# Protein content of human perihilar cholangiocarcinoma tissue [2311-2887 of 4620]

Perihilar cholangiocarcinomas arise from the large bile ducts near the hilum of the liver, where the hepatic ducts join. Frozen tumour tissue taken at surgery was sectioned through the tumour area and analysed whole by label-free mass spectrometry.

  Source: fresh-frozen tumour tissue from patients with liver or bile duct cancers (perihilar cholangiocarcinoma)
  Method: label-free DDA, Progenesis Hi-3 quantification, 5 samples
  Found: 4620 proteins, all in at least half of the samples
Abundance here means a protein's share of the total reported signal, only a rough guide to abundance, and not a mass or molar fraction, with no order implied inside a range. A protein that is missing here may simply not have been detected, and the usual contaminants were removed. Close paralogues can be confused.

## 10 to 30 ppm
  ABCB6 ATP-binding cassette sub-family B member 6
  ABCB8 Mitochondrial potassium channel ATP-binding subunit
  ABCF1 ATP-binding cassette sub-family F member 1
  ABHD11 sn-1-specific diacylglycerol lipase ABHD11
  ABHD13 Protein ABHD13
  ABLIM1 Actin-binding LIM protein 1
  ACADS Short-chain specific acyl-CoA dehydrogenase, mitochondrial
  ACBD5 Acyl-CoA-binding domain-containing protein 5
  ACIN1 Apoptotic chromatin condensation inducer in the nucleus
  ACSL6 Long-chain-fatty-acid--CoA ligase 6
  ADAM17 Disintegrin and metalloproteinase domain-containing protein 17
  ADH1C Alcohol dehydrogenase 1C
  ADRM1 Proteasomal ubiquitin receptor ADRM1
  AFDN Afadin
  AFM Afamin
  AGL Glycogen debranching enzyme
  AGR3 Anterior gradient protein 3
  AHSA1 Activator of 90 kDa heat shock protein ATPase homolog 1
  AHSG Alpha-2-HS-glycoprotein
  AIG1 Androgen-induced gene 1 protein
  AK4 Adenylate kinase 4, mitochondrial
  AKAP12 A-kinase anchor protein 12
  AKR7A3 Aldo-keto reductase family 7 member A3
  ALDH1L1 Cytosolic 10-formyltetrahydrofolate dehydrogenase
  ALDH1L2 Mitochondrial 10-formyltetrahydrofolate dehydrogenase
  ALG11 GDP-Man:Man(3)GlcNAc(2)-PP-Dol alpha-1,2-mannosyltransferase
  AMACR Alpha-methylacyl-CoA racemase
  ANP32E Acidic leucine-rich nuclear phosphoprotein 32 family member E
  ANXA10 Annexin A10
  ANXA9 Annexin A9
  APOL1 Apolipoprotein L1
  ARFGAP1 ADP-ribosylation factor GTPase-activating protein 1
  ARFRP1 ADP-ribosylation factor-related protein 1
  ASCC3 Activating signal cointegrator 1 complex subunit 3
  ASGR2 Asialoglycoprotein receptor 2
  ASL Argininosuccinate lyase
  ATP11B Phospholipid-transporting ATPase IF
  ATP8B1 Phospholipid-transporting ATPase IC
  AUH Methylglutaconyl-CoA hydratase, mitochondrial
  BACE2 Beta-secretase 2
  BAIAP2 BAR/IMD domain-containing adapter protein 2
  BAIAP2L1 BAR/IMD domain-containing adapter protein 2-like 1
  BCAS2 Pre-mRNA-splicing factor SPF27
  BCKDK Branched-chain alpha-ketoacid dehydrogenase kinase
  BCLAF1 Bcl-2-associated transcription factor 1
  BLOC1S2 Biogenesis of lysosome-related organelles complex 1 subunit 2
  BNIP1 Vesicle transport protein SEC20
  BOLA2 BolA-like protein 2
  BPHL Serine hydrolase BPHL
  BRIX1 Ribosome biogenesis protein BRX1 homolog
  BSCL2 Seipin
  BUB3 Mitotic checkpoint protein BUB3
  BZW2 eIF5-mimic protein 1
  C6 Complement component C6
  C8orf82 UPF0598 protein C8orf82
  CALCRL Calcitonin gene-related peptide type 1 receptor
  CAPRIN1 Caprin-1
  CARS1 Cysteine--tRNA ligase, cytoplasmic
  CAVIN2 Caveolae-associated protein 2
  CD36 Platelet glycoprotein 4
  CD48 CD48 antigen
  CDC42BPB Serine/threonine-protein kinase MRCK beta
  CDCP1 CUB domain-containing protein 1
  CDH2 Cadherin-2
  CDHR2 Cadherin-related family member 2
  CEACAM8 Cell adhesion molecule CEACAM8
  CFI Complement factor I
  CHMP3 Charged multivesicular body protein 3
  CHMP4B Charged multivesicular body protein 4b
  CIAPIN1 Anamorsin
  CLDN1 Claudin-1
  CLEC11A C-type lectin domain family 11 member A
  CLPB Mitochondrial disaggregase
  CLYBL Citramalyl-CoA lyase, mitochondrial
  CNNM4 Metal transporter CNNM4
  CNPY3 Protein canopy homolog 3
  CNPY4 Protein canopy homolog 4
  COCH Cochlin
  COG2 Conserved oligomeric Golgi complex subunit 2
  COG5 Conserved oligomeric Golgi complex subunit 5
  COL10A1 Collagen alpha-1(X) chain
  COL15A1 Collagen alpha-1(XV) chain
  COL5A1 Collagen alpha-1(V) chain
  COMMD3 COMM domain-containing protein 3
  COMMD9 COMM domain-containing protein 9
  COPG2 Coatomer subunit gamma-2
  COPS4 COP9 signalosome complex subunit 4
  COQ3 Ubiquinone biosynthesis O-methyltransferase, mitochondrial
  COQ6 Ubiquinone biosynthesis monooxygenase COQ6, mitochondrial
  COQ7 NADPH-dependent 3-demethoxyubiquinone 3-hydroxylase, mitochondrial
  CORO2A Coronin-2A
  CORO7 Coronin-7
  CPA1 Carboxypeptidase A1
  CPA3 Mast cell carboxypeptidase A
  CPM Carboxypeptidase M
  CPNE3 Copine-3
  CPSF1 Cleavage and polyadenylation specificity factor subunit 1
  CPSF7 Cleavage and polyadenylation specificity factor subunit 7
  CPZ Carboxypeptidase Z
  CRAT Carnitine O-acetyltransferase
  CREG1 Protein CREG1
  CRKL Crk-like protein
  CRYBG1 Beta/gamma crystallin domain-containing protein 1
  CRYL1 Lambda-crystallin homolog
  CSPG4 Chondroitin sulfate proteoglycan 4
  CTBP1 C-terminal-binding protein 1
  CTBS Di-N-acetylchitobiase
  CTSH Pro-cathepsin H
  CUX1 Protein CASP
  CYB561 Transmembrane ascorbate-dependent reductase CYB561
  CYB561D2 Transmembrane reductase CYB561D2
  CYBC1 Cytochrome b-245 chaperone 1
  CYP2C8 Cytochrome P450 2C8
  CYP4A22 Cytochrome P450 4A22
  CYP4F12 Cytochrome P450 4F12
  CYP4F2 Cytochrome P450 4F2
  DAB2 Disabled homolog 2
  DAGLB Diacylglycerol lipase-beta
  DCPS m7GpppX diphosphatase
  DCTN4 Dynactin subunit 4
  DDX19A ATP-dependent RNA helicase DDX19A
  DDX27 Probable ATP-dependent RNA helicase DDX27
  DDX46 Probable ATP-dependent RNA helicase DDX46
  DDX47 Probable ATP-dependent RNA helicase DDX47
  DDX60 Probable ATP-dependent RNA helicase DDX60
  DERA Deoxyribose-phosphate aldolase
  DHRS3 Short-chain dehydrogenase/reductase 3
  DHTKD1 2-oxoadipate dehydrogenase complex component E1
  DHX30 ATP-dependent RNA helicase DHX30
  DNAJB12 DnaJ homolog subfamily B member 12
  DNAJC16 DnaJ homolog subfamily C member 16
  DNAJC25 DnaJ homolog subfamily C member 25
  DNAJC9 DnaJ homolog subfamily C member 9
  DNM1L Dynamin-1-like protein
  DOLPP1 Dolichyldiphosphatase 1
  DPAGT1 UDP-N-acetylglucosamine--dolichyl-phosphate N-acetylglucosaminephosphotransferase
  DPP7 Dipeptidyl peptidase 2
  DPY19L1 Protein C-mannosyl-transferase DPY19L1
  DRG1 Developmentally-regulated GTP-binding protein 1
  DSC2 Desmocollin-2
  DUSP3 Dual specificity protein phosphatase 3
  DUT Deoxyuridine 5'-triphosphate nucleotidohydrolase, mitochondrial
  DYNC1LI1 Cytoplasmic dynein 1 light intermediate chain 1
  ECHDC3 Enoyl-CoA hydratase domain-containing protein 3, mitochondrial
  ECSIT Evolutionarily conserved signaling intermediate in Toll pathway, mitochondrial
  EDF1 Endothelial differentiation-related factor 1
  EDIL3 EGF-like repeat and discoidin I-like domain-containing protein 3
  EFHD2 EF-hand domain-containing protein D2
  EFR3A Protein EFR3 homolog A
  EHD3 EH domain-containing protein 3
  EIF1 Eukaryotic translation initiation factor 1
  EIF3J Eukaryotic translation initiation factor 3 subunit J
  EIF4G2 Eukaryotic translation initiation factor 4 gamma 2
  EIPR1 EARP and GARP complex-interacting protein 1
  ELMO1 Engulfment and cell motility protein 1
  ELMO2 Engulfment and cell motility protein 2
  ELMOD2 ELMO domain-containing protein 2
  EPB41L1 Band 4.1-like protein 1
  EPDR1 Mammalian ependymin-related protein 1
  EPS8 Epidermal growth factor receptor kinase substrate 8
  ERBB2 Receptor tyrosine-protein kinase erbB-2
  ERBIN Erbin
  EVI2B Protein EVI2B
  EWSR1 RNA-binding protein EWS
  EXOC4 Exocyst complex component 4
  EXOG Nuclease EXOG, mitochondrial
  F5 Coagulation factor V
  FAAH Fatty-acid amide hydrolase 1
  FAH Fumarylacetoacetase
  FAM234A Protein FAM234A
  FAS Tumor necrosis factor receptor superfamily member 6
  FCGR1A High affinity immunoglobulin gamma Fc receptor I
  FGL2 Fibroleukin
  FLRT3 Leucine-rich repeat transmembrane protein FLRT3
  FMNL1 Formin-like protein 1
  FMNL3 Formin-like protein 3
  FMO5 Flavin-containing monooxygenase 5
  FMR1 Fragile X messenger ribonucleoprotein 1
  FOLH1 Glutamate carboxypeptidase 2
  FOXRED1 FAD-dependent oxidoreductase domain-containing protein 1
  FUNDC1 FUN14 domain-containing protein 1
  GAK Cyclin-G-associated kinase
  GART Trifunctional purine biosynthetic protein adenosine-3
  GCNT3 Beta-1,3-galactosyl-O-glycosyl-glycoprotein beta-1,6-N-acetylglucosaminyltransferase 3
  GHDC GH3 domain-containing protein
  GIPC1 PDZ domain-containing protein GIPC1
  GLCE D-glucuronyl C5-epimerase
  GLIPR1 Glioma pathogenesis-related protein 1
  GLRX3 Glutaredoxin-3
  GMDS GDP-mannose 4,6 dehydratase
  GMPPA Mannose-1-phosphate guanylyltransferase regulatory subunit alpha
  GNPTG N-acetylglucosamine-1-phosphotransferase subunit gamma
  GPC6 Glypican-6
  GPR108 Protein GPR108
  GPRC5B G-protein coupled receptor family C group 5 member B
  GPX8 Probable glutathione peroxidase 8
  GRSF1 G-rich sequence factor 1
  GTPBP1 GTP-binding protein 1
  GUK1 Guanylate kinase
  HACD2 Very-long-chain (3R)-3-hydroxyacyl-CoA dehydratase 2
  HAGH Hydroxyacylglutathione hydrolase, mitochondrial
  HARS1 Histidine--tRNA ligase, cytoplasmic
  HCFC1 Host cell factor 1
  HCLS1 Hematopoietic lineage cell-specific protein
  HEBP1 Heme-binding protein 1
  HEBP2 Heme-binding protein 2
  HEPH Hephaestin
  HGD Homogentisate 1,2-dioxygenase
  HINT1 Adenosine 5'-monophosphoramidase HINT1
  HIP1 Huntingtin-interacting protein 1
  HLA-DQB1 HLA class II histocompatibility antigen, DQ beta 1 chain
  HLA-G HLA class I histocompatibility antigen, alpha chain G
  HMCN1 Hemicentin-1
  HNRNPUL1 Heterogeneous nuclear ribonucleoprotein U-like protein 1
  HPD 4-hydroxyphenylpyruvate dioxygenase
  HS2ST1 Heparan sulfate 2-O-sulfotransferase 1
  HSD17B7 3-keto-steroid reductase/17-beta-hydroxysteroid dehydrogenase 7
  HSD17B8 (3R)-3-hydroxyacyl-CoA dehydrogenase
  HSDL1 Inactive hydroxysteroid dehydrogenase-like protein 1
  HSPA4L Heat shock 70 kDa protein 4L
  HUWE1 E3 ubiquitin-protein ligase HUWE1
  ICAM2 Intercellular adhesion molecule 2
  IDI1 Isopentenyl-diphosphate Delta-isomerase 1
  IFITM3 Interferon-induced transmembrane protein 3
  IGF2BP2 Insulin-like growth factor 2 mRNA-binding protein 2
  IGLV3-21 Immunoglobulin lambda variable 3-21
  IK Protein Red
  IMPDH2 Inosine-5'-monophosphate dehydrogenase 2
  IRAG1 Inositol 1,4,5-triphosphate receptor associated 1
  ISLR Immunoglobulin superfamily containing leucine-rich repeat protein
  ITPR2 Inositol 1,4,5-trisphosphate-gated calcium channel ITPR2
  KANK2 KN motif and ankyrin repeat domain-containing protein 2
  KCNAB2 Voltage-gated potassium channel subunit beta-2
  KCNN4 Intermediate conductance calcium-activated potassium channel protein 4
  KCT2 Keratinocyte-associated transmembrane protein 2
  KIAA0319L Dyslexia-associated protein KIAA0319-like protein
  KIF2A Kinesin-like protein KIF2A
  KLC1 Kinesin light chain 1
  KLC4 Kinesin light chain 4
  KYAT3 Kynurenine--oxoglutarate transaminase 3
  LAMA2 Laminin subunit alpha-2
  LDAH Lipid droplet-associated hydrolase
  LGALS7 Galectin-7
  LGMN Legumain
  LIN7C Protein lin-7 homolog C
  LIPA Lysosomal acid lipase/cholesteryl ester hydrolase
  LMF1 Lipase maturation factor 1
  LPCAT4 Lysophospholipid acyltransferase LPCAT4
  LRRC8C Volume-regulated anion channel subunit LRRC8C
  LRRFIP1 Leucine-rich repeat flightless-interacting protein 1
  LSM3 U6 snRNA-associated Sm-like protein LSm3
  LSM4 U6 snRNA-associated Sm-like protein LSm4
  LSM5 U6 snRNA-associated Sm-like protein LSm5
  LSR Lipolysis-stimulated lipoprotein receptor
  LUC7L3 Luc7-like protein 3
  LXN Latexin
  MAGED2 Melanoma-associated antigen D2
  MALL MAL-like protein
  MAN1A1 Mannosyl-oligosaccharide 1,2-alpha-mannosidase IA
  MARCKSL1 MARCKS-related protein
  MAT2A S-adenosylmethionine synthase isoform type-2
  MAT2B Methionine adenosyltransferase 2 subunit beta
  MBD2 Methyl-CpG-binding domain protein 2
  MBLAC2 Acyl-coenzyme A thioesterase MBLAC2
  MCAT Malonyl-CoA-acyl carrier protein transacylase, mitochondrial
  MCM5 DNA replication licensing factor MCM5
  MEAK7 MTOR-associated protein MEAK7
  MECP2 Methyl-CpG-binding protein 2
  MESD LRP chaperone MESD
  METAP2 Methionine aminopeptidase 2
  MFN2 Mitofusin-2
  MGAT3 Beta-1,4-mannosyl-glycoprotein 4-beta-N-acetylglucosaminyltransferase
  MGLL Monoglyceride lipase
  MMAB Corrinoid adenosyltransferase MMAB
  MMGT1 ER membrane protein complex subunit 5
  MMP11 Stromelysin-3
  MMUT Methylmalonyl-CoA mutase, mitochondrial
  MRAS Ras-related protein M-Ras
  MRE11 Double-strand break repair protein MRE11
  MRPL10 Large ribosomal subunit protein uL10m
  MRPL14 Large ribosomal subunit protein uL14m
  MRPL16 Large ribosomal subunit protein uL16m
  MRPL18 Large ribosomal subunit protein uL18m
  MRPL20 Large ribosomal subunit protein bL20m
  MRPL21 Large ribosomal subunit protein bL21m
  MRPL43 Large ribosomal subunit protein mL43
  MRPL48 Large ribosomal subunit protein mL48
  MRPS10 Small ribosomal subunit protein uS10m
  MRPS15 Small ribosomal subunit protein uS15m
  MRPS17 Small ribosomal subunit protein uS17m
  MRPS26 Small ribosomal subunit protein mS26
  MRPS30 Large ribosomal subunit protein mL65
  MRPS35 Small ribosomal subunit protein mS35
  MRPS7 Small ribosomal subunit protein uS7m
  MTARC1 Mitochondrial amidoxime-reducing component 1
  MTHFS 5-formyltetrahydrofolate cyclo-ligase
  MTTP Microsomal triglyceride transfer protein large subunit
  MX1 Interferon-induced GTP-binding protein Mx1
  MXRA5 Matrix-remodeling-associated protein 5
  MXRA8 Matrix remodeling-associated protein 8
  MYLK Myosin light chain kinase, smooth muscle
  MYO6 Unconventional myosin-VI
  NAALADL2 Inactive N-acetylated-alpha-linked acidic dipeptidase-like protein 2
  NAGA Alpha-N-acetylgalactosaminidase
  NAXD ATP-dependent (S)-NAD(P)H-hydrate dehydratase
  NBAS NBAS subunit of NRZ tethering complex
  NCK1 SH2/SH3 adapter protein NCK1
  NDUFAF3 NADH dehydrogenase [ubiquinone] 1 alpha subcomplex assembly factor 3
  NDUFAF4 NADH dehydrogenase [ubiquinone] 1 alpha subcomplex assembly factor 4
  NDUFAF6 NADH dehydrogenase (ubiquinone) complex I, assembly factor 6
  NDUFB3 NADH dehydrogenase [ubiquinone] 1 beta subcomplex subunit 3
  NDUFV3 NADH dehydrogenase [ubiquinone] flavoprotein 3, mitochondrial
  NEDD8 Ubiquitin-like protein NEDD8
  NFU1 NFU1 iron-sulfur cluster scaffold homolog, mitochondrial
  NHP2 H/ACA ribonucleoprotein complex subunit 2
  NIF3L1 NIF3-like protein 1
  NINJ1 Ninjurin-1
  NNMT Nicotinamide N-methyltransferase
  NOLC1 Nucleolar and coiled-body phosphoprotein 1
  NOMO1 BOS complex subunit NOMO1
  NPLOC4 Nuclear protein localization protein 4 homolog
  NQO1 NAD(P)H dehydrogenase [quinone] 1
  NT5C3A Cytosolic 5'-nucleotidase 3A
  NTPCR Cancer-related nucleoside-triphosphatase
  NUDC Nuclear migration protein nudC
  NUDT5 ADP-sugar pyrophosphatase
  NUP133 Nuclear pore complex protein Nup133
  NUP153 Nuclear pore complex protein Nup153
  NUP214 Nuclear pore complex protein Nup214
  NUP37 Nucleoporin Nup37
  NUP54 Nucleoporin p54
  NUP58 Nucleoporin p58/p45
  NXF1 Nuclear RNA export factor 1
  OGFOD3 2-oxoglutarate and iron-dependent oxygenase domain-containing protein 3
  OLA1 Obg-like ATPase 1
  OMD Osteomodulin
  ORMDL3 ORM1-like protein 3
  OSTF1 Osteoclast-stimulating factor 1
  OTC Ornithine transcarbamylase, mitochondrial
  OTUB1 Ubiquitin thioesterase OTUB1
  OXA1L Mitochondrial inner membrane protein OXA1L
  OXCT1 Succinyl-CoA:3-ketoacid coenzyme A transferase 1, mitochondrial
  OXSR1 Serine/threonine-protein kinase OSR1
  P2RX4 P2X purinoceptor 4
  P3H4 Endoplasmic reticulum protein SC65
  PAFAH1B1 Platelet-activating factor acetylhydrolase IB subunit beta
  PALS2 Protein PALS2
  PAMR1 Inactive serine protease PAMR1
  PARL Presenilin-associated rhomboid-like protein, mitochondrial
  PARP16 Protein mono-ADP-ribosyltransferase PARP16
  PARVB Beta-parvin
  PBDC1 Protein PBDC1
  PDCD5 Programmed cell death protein 5
  PDK3 [Pyruvate dehydrogenase (acetyl-transferring)] kinase isozyme 3, mitochondrial
  PDLIM2 PDZ and LIM domain protein 2
  PEX11B Peroxisomal membrane protein 11B
  PFDN5 Prefoldin subunit 5
  PFDN6 Prefoldin subunit 6
  PGAM5 Serine/threonine-protein phosphatase PGAM5, mitochondrial
  PHPT1 14 kDa phosphohistidine phosphatase
  PIEZO1 Piezo-type mechanosensitive ion channel component 1
  PIP4K2A Phosphatidylinositol 5-phosphate 4-kinase type-2 alpha
  PIP4K2C Phosphatidylinositol 5-phosphate 4-kinase type-2 gamma
  PITPNB Phosphatidylinositol transfer protein beta isoform
  PKLR Pyruvate kinase PKLR
  PLEKHO2 Pleckstrin homology domain-containing family O member 2
  PLTP Phospholipid transfer protein
  PLVAP Plasmalemma vesicle-associated protein
  PLXNC1 Plexin-C1
  PMPCB Mitochondrial-processing peptidase subunit beta
  PNN Pinin
  PNP Purine nucleoside phosphorylase
  PNPO Pyridoxine-5'-phosphate oxidase
  PNPT1 Polyribonucleotide nucleotidyltransferase 1, mitochondrial
  POFUT1 GDP-fucose protein O-fucosyltransferase 1
  POLR2H DNA-directed RNA polymerases I, II, and III subunit RPABC3
  POMGNT2 Protein O-linked-mannose beta-1,4-N-acetylglucosaminyltransferase 2
  PPFIBP1 Liprin-beta-1
  PPP1R7 Protein phosphatase 1 regulatory subunit 7
  PPP2R2A Serine/threonine-protein phosphatase 2A 55 kDa regulatory subunit B alpha isoform
  PRKAA1 5'-AMP-activated protein kinase catalytic subunit alpha-1
  PRKAG1 5'-AMP-activated protein kinase subunit gamma-1
  PRMT5 Protein arginine N-methyltransferase 5
  PRODH Proline dehydrogenase 1, mitochondrial
  PRPF31 U4/U6 small nuclear ribonucleoprotein Prp31
  PRPF4 U4/U6 small nuclear ribonucleoprotein Prp4
  PRPF6 Pre-mRNA-processing factor 6
  PRPH Peripherin
  PRPS1 Ribose-phosphate pyrophosphokinase 1
  PRPSAP1 Phosphoribosyl pyrophosphate synthase-associated protein 1
  PSEN1 Presenilin-1
  PSMA1 Proteasome subunit alpha type-1
  PSMD4 26S proteasome non-ATPase regulatory subunit 4
  PTBP3 Polypyrimidine tract-binding protein 3
  PTPA Serine/threonine-protein phosphatase 2A activator
  PTPN6 Tyrosine-protein phosphatase non-receptor type 6
  PTPRF Receptor-type tyrosine-protein phosphatase F
  PTPRG Receptor-type tyrosine-protein phosphatase gamma
  PURB Transcriptional regulator protein Pur-beta
  PXMP2 Peroxisomal membrane protein 2
  PYCR1 Pyrroline-5-carboxylate reductase 1, mitochondrial
  QSOX2 Sulfhydryl oxidase 2
  RAB11FIP1 Rab11 family-interacting protein 1
  RAB22A Ras-related protein Rab-22A
  RAB8B Ras-related protein Rab-8B
  RANGAP1 Ran GTPase-activating protein 1
  RBM10 RNA-binding protein 10
  RBM14 RNA-binding protein 14
  RBM25 RNA-binding protein 25
  RBM47 RNA-binding protein 47
  RBP1 Retinol-binding protein 1
  RCC2 Protein RCC2
  RDH13 Retinol dehydrogenase 13
  RDH16 Retinol dehydrogenase 16
  REEP6 Receptor expression-enhancing protein 6
  RETREG2 Reticulophagy regulator 2
  RHBDD1 Rhomboid-related protein 4
  RHBDF1 Inactive rhomboid protein 1
  RIC8A Chaperone Ric-8A
  RMDN1 Regulator of microtubule dynamics protein 1
  RMND1 Required for meiotic nuclear division protein 1 homolog
  RNPEP Aminopeptidase B
  RNPS1 RNA-binding protein with serine-rich domain 1
  RO60 RNA-binding protein RO60
  RPA1 Replication protein A 70 kDa DNA-binding subunit
  RPA3 Replication protein A 14 kDa subunit
  RPL32 Large ribosomal subunit protein eL32
  RPRD1B Regulation of nuclear pre-mRNA domain-containing protein 1B
  RPS4Y1 Small ribosomal subunit protein eS4, Y isoform 1
  RRS1 Ribosome biogenesis regulatory protein homolog
  SAA1 Serum amyloid A-1 protein
  SARS1 Serine--tRNA ligase, cytoplasmic
  SARS2 Serine--tRNA ligase, mitochondrial
  SCIN Scinderin
  SCO2 Protein SCO2 homolog, mitochondrial
  SCYL1 N-terminal kinase-like protein
  SDR39U1 Epimerase family protein SDR39U1
  SEC22A Vesicle-trafficking protein SEC22a
  SEC24A Protein transport protein Sec24A
  SEC24D Protein transport protein Sec24D
  SEL1L3 Protein sel-1 homolog 3
  SELENOH Selenoprotein H
  SEPHS1 Selenide, water dikinase 1
  SEPTIN10 Septin-10
  SEPTIN11 Septin-11
  SERPINB1 Leukocyte elastase inhibitor
  SERPINB9 Serpin B9
  SERPIND1 Heparin cofactor 2
  SERPINF2 Alpha-2-antiplasmin
  SETX Probable helicase senataxin
  SGCB Beta-sarcoglycan
  SGCE Epsilon-sarcoglycan
  SHMT1 Serine hydroxymethyltransferase, cytosolic
  SIAE Sialate O-acetylesterase
  SIRPA Tyrosine-protein phosphatase non-receptor type substrate 1
  SKIC8 Superkiller complex protein 8
  SLC12A4 Solute carrier family 12 member 4
  SLC12A7 Solute carrier family 12 member 7
  SLC16A1 Monocarboxylate transporter 1
  SLC1A4 Neutral amino acid transporter A
  SLC25A19 Mitochondrial thiamine pyrophosphate carrier
  SLC25A25 Mitochondrial adenyl nucleotide antiporter SLC25A25
  SLC30A1 Proton-coupled zinc antiporter SLC30A1
  SLC30A5 Proton-coupled zinc antiporter SLC30A5
  SLC35B3 Adenosine 3'-phospho 5'-phosphosulfate transporter 2
  SLC35E1 Solute carrier family 35 member E1
  SLC67A1 Solute carrier family 67 member A1
  SLC6A14 Sodium- and chloride-dependent neutral and basic amino acid transporter B(0+)
  SLC9A1 Sodium/hydrogen exchanger 1
  SLMAP Sarcolemmal membrane-associated protein
  SMARCA4 SWI/SNF-related matrix-associated actin-dependent regulator of chromatin subfamily A member 4
  SMARCC2 SWI/SNF complex subunit SMARCC2
  SMPD4 Sphingomyelin phosphodiesterase 4
  SMPDL3B Acid sphingomyelinase-like phosphodiesterase 3b
  SNAPIN SNARE-associated protein Snapin
  SNCG Gamma-synuclein
  SNTB1 Beta-1-syntrophin
  SNW1 SNW domain-containing protein 1
  SNX1 Sorting nexin-1
  SNX18 Sorting nexin-18
  SNX5 Sorting nexin-5
  SORT1 Sortilin
  SPG21 Maspardin
  SPRYD4 SPRY domain-containing protein 4
  SPRYD7 SPRY domain-containing protein 7
  SPTBN2 Spectrin beta chain, non-erythrocytic 2
  SRPX2 Sushi repeat-containing protein SRPX2
  SRRM1 Serine/arginine repetitive matrix protein 1
  SRSF11 Serine/arginine-rich splicing factor 11
  ST3GAL1 CMP-N-acetylneuraminate-beta-galactosamide-alpha-2,3-sialyltransferase 1
  STAG2 Cohesin subunit SA-2
  STEAP3 Metalloreductase STEAP3
  STEAP4 Metalloreductase STEAP4
  STIM2 Stromal interaction molecule 2
  STRN Striatin
  STS Steryl-sulfatase
  STXBP2 Syntaxin-binding protein 2
  SVIL Supervillin
  SYAP1 Synapse-associated protein 1
  SYMPK Symplekin
  SYNE2 Nesprin-2
  TACC3 Transforming acidic coiled-coil-containing protein 3
  TAPBPL Tapasin-related protein
  TAPT1 Transmembrane anterior posterior transformation protein 1 homolog
  TBCA Tubulin-specific chaperone A
  TCEA1 Transcription elongation factor A protein 1
  TEP1 Telomerase protein component 1
  TGFB1 Transforming growth factor beta-1 proprotein
  TGFB1I1 Transforming growth factor beta-1-induced transcript 1 protein
  TIAL1 Nucleolysin TIAR
  TINAGL1 Tubulointerstitial nephritis antigen-like
  TJP2 Tight junction protein 2
  TM7SF2 Delta(14)-sterol reductase TM7SF2
  TMBIM6 Bax inhibitor 1
  TMEM106B Transmembrane protein 106B
  TMEM109 Voltage-gated monoatomic cation channel TMEM109
  TMEM115 Transmembrane protein 115
  TMEM14C Transmembrane protein 14C
  TMEM167A Protein kish-A
  TMEM168 Transmembrane protein 168
  TMEM223 Transmembrane protein 223
  TMEM30B Cell cycle control protein 50B
  TMPPE Transmembrane protein with metallophosphoesterase domain
  TMPRSS4 Transmembrane protease serine 4
  TNFAIP2 Tumor necrosis factor alpha-induced protein 2
  TNPO3 Transportin-3
  TOR1B Torsin-1B
  TOR4A Torsin-4A
  TPCN1 Two pore channel protein 1
  TPP2 Tripeptidyl-peptidase 2
  TPRG1L Tumor protein p63-regulated gene 1-like protein
  TRABD TraB domain-containing protein
  TRAPPC11 Trafficking protein particle complex subunit 11
  TRIM25 E3 ubiquitin/ISG15 ligase TRIM25
  TRIM4 E3 ubiquitin-protein ligase TRIM4
  TRIM47 E3 ubiquitin-protein ligase TRIM47
  TRIP10 Cdc42-interacting protein 4
  TRPV2 Transient receptor potential cation channel subfamily V member 2
  TSFM Elongation factor Ts, mitochondrial
  TSPAN14 Tetraspanin-14
  TUBB2B Tubulin beta-2B chain
  TWF1 Twinfilin-1
  TWF2 Twinfilin-2
  TXNRD2 Thioredoxin reductase 2, mitochondrial
  U2SURP U2 snRNP-associated SURP motif-containing protein
  UBA6 Ubiquitin-like modifier-activating enzyme 6
  UBE4A Ubiquitin conjugation factor E4 A
  UBQLN2 Ubiquilin-2
  UBR4 E3 ubiquitin-protein ligase UBR4
  UBTF Nucleolar transcription factor 1
  UBXN6 UBX domain-containing protein 6
  UCHL5 Ubiquitin carboxyl-terminal hydrolase isozyme L5
  UGT1A1 UDP-glucuronosyltransferase 1A1
  UGT1A10 UDP-glucuronosyltransferase 1A10
  UGT1A4 UDP-glucuronosyltransferase 1A4
  UPF1 Regulator of nonsense transcripts 1
  UQCC1 Ubiquinol-cytochrome c reductase complex assembly factor 1
  USP7 Ubiquitin carboxyl-terminal hydrolase 7
  VAMP7 Vesicle-associated membrane protein 7
  VASN Vasorin
  VPS13A Intermembrane lipid transfer protein VPS13A
  VPS13C Intermembrane lipid transfer protein VPS13C
  VPS25 Vacuolar protein-sorting-associated protein 25
  VPS28 Vacuolar protein sorting-associated protein 28 homolog
  VPS29 Vacuolar protein sorting-associated protein 29
  VPS45 Vacuolar protein sorting-associated protein 45
  VPS4A Vacuolar protein sorting-associated protein 4A
  VSIG1 V-set and immunoglobulin domain-containing protein 1
  VSNL1 Visinin-like protein 1
  WASHC2C WASH complex subunit 2C
  WDFY1 WD repeat and FYVE domain-containing protein 1
  WDR11 WD repeat-containing protein 11
  WDR77 Methylosome protein WDR77
  WLS Protein wntless homolog
  XPNPEP1 Xaa-Pro aminopeptidase 1
  YIPF5 Protein YIPF5
  ZDHHC13 Palmitoyltransferase ZDHHC13